# S100g (Protein S100-G) in Mus musculus

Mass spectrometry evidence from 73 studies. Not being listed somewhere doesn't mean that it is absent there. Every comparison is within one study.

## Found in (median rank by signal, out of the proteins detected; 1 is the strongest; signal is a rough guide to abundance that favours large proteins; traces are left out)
* kidney cortex	#150 of 1700 (2 studies, 93 to 220)
* glomerulus	#320 of 4100 (4 studies, 190 to 1400)
* kidney	#370 of 5100 (26 studies, middle half 170 to 690)
* renal proximal tubule cells	#250 of 2000 (1 study)
* intestine	#480 of 7600 (3 studies, 77 to 2600)
* kidney tubules	#610 of 6100 (2 studies, 590 to 640)
* abscess interface (Mus musculus with Staphylococcus aureus)	#370 of 2200 (1 study)
* amniotic fluid	#210 of 530 (1 study)
* urine	#330 of 1200 (2 studies, 180 to 490)
* cecum	#760 of 4200 (1 study)
* kidney abscess (Mus musculus with Staphylococcus aureus)	#560 of 2100 (1 study)
* jejunum	#1300 of 5500 (2 studies, 610 to 2000)
* glomeruli	#1800 of 9700 (1 study)
* lung	#1500 of 5800 (15 studies, middle half 740 to 2100)
* trachea	#770 of 1300 (1 study)
* blood plasma	#1600 of 2400 (1 study)
* colon epithelial cells	#3300 of 6800 (1 study)
* hematopoietic progenitor cells	#3500 of 6600 (1 study)
* small intestine	#3100 of 5200 (1 study)
* liver	#4300 of 8700 (2 studies, 3600 to 4900)
* pancreatic islets	#3400 of 5500 (1 study)
* lung fibroblasts	#4100 of 7100 (1 study)
* kidney glomerulus	#5000 of 8800 (1 study)

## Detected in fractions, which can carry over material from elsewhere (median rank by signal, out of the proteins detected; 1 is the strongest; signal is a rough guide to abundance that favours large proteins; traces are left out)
* kidney, nuclear extract	#880 of 7200 (1 study)

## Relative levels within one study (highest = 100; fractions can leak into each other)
* kidney 100, brain 23, liver 11
* kidney 100, liver 6, brain 4
* kidney 100, lung 3, small intestine 1, large intestine 1

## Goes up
* mTOR inhibitor (5 days) vs normal E4.5 — single pre-implantation mouse embryos — 2.2× (n=4)
* wild-type Citrobacter rodentium infection vs uninfected — intestinal epithelial cells isolated from the colon of mice — 2.5× (n=2)
* infection with Citrobacter rodentium lacking Map and EspF vs uninfected — intestinal epithelial cells isolated from the colon of mice — 4.1× (n=2)
* differentiated enterocyte-like state (Wnt inhibition with IWP-2) vs crypt-like state (Wnt stimulation with CHIR99021) — mini-gut organoids grown from mouse Lgr5+ intestinal stem cells in Matrigel — 28× (n=3)
* differentiated enterocyte-like state (Wnt inhibition with IWP-2) vs crypt-like state (Wnt stimulation with CHIR99021) — culture medium of mini-gut organoids grown from mouse Lgr5+ intestinal stem cells — 3.3× (n=2)
* differentiated (Wnt inhibition, IWP-2) vs crypt-like (Wnt stimulation, CHIR99021) — mini-gut organoids grown in Matrigel from mouse Lgr5+ intestinal stem cells — 27× (n=3)
* 4-OHT-induced Cdk8 deletion (Cdk8/19 knockout) vs ethanol vehicle — small intestinal organoids from VillinCreER T2 Cdk8 flox/flox Cdk19 knockout mice — 2.7× (n=3)
* 4 weeks vs 1 week of age — kidney of C57BL/6J mice — 2.1× (n=10)
* CCl4 vs olive oil control — liver of male C57BL/6 mice — 8.3× (n=3)
* high-fat diet vs normal chow diet — liver of mice — 6.6× (n=8)
* Adh5 knockout vs wild type, both bleomycin-treated — lung of adult C57BL/6J mice — 1.4× (n=3)
* 450 mOsm/l medium vs 350 mOsm/l control, both at 37 °C — quiescent primary lung fibroblasts from mice, grown to confluence in culture — 1.4× (n=2)
* 32 °C vs 37 °C, both in 350 mOsm/l medium — quiescent primary lung fibroblasts from mice, grown to confluence in culture — 1.3× (n=2)

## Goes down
* FOXO inhibitor vs none, both with L-carnitine under mTOR inhibitor for 5 days — single pre-implantation mouse embryos — quantified only in 5 d mTORi + carnitine (n=5)
* unilateral ureteral obstruction vs sham operation — kidney of adult mice — 15× (n=5)
* ischemia-reperfusion injury vs sham, both on methionine-deprived diet — kidney of male mice — 1.9× (n=3)
* methionine-deprived diet vs control diet, both after ischemia-reperfusion injury — kidney of male mice — 1.6× (n=3)
* NPLC0393 vs no NPLC0393, both with CCl4 — liver of male C57BL/6 mice — 6× (n=3)
* 4 weeks vs 1 week of age — liver of C57BL/6J mice — quantified only in 1 week (n=10)
* bleomycin (21 days) vs PBS, in wild type — lung of adult C57BL/6J mice — 1.4× (n=3)

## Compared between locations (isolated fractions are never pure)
* kidney vs brain — Mus musculus — 4.2× higher (n=2)
* kidney vs brain — Mus musculus — 25× higher (n=2)
* kidney vs liver, ZT4 — Mus musculus nuclear extract — quantified only in Kidney ZT4 (n=3)
* kidney vs liver, ZT7 — Mus musculus nuclear extract — quantified only in Kidney ZT7 (n=3)
* kidney vs liver, ZT10 — Mus musculus nuclear extract — quantified only in Kidney ZT10 (n=3)
* abscess vs cortex, 4 days post infection — Mus musculus — 4.1× lower (n=3)
* abscess vs cortex, 10 days post infection — Mus musculus — quantified only in Cortex 10 dpi (n=2)
* Lgr5-high cells vs Lgr5-low cells — Mus musculus — 3.2× lower (n=12)
* liver vs kidney — Mus musculus — 6.5× lower (n=4)
* liver vs brain — Mus musculus — 1.6× higher (n=2)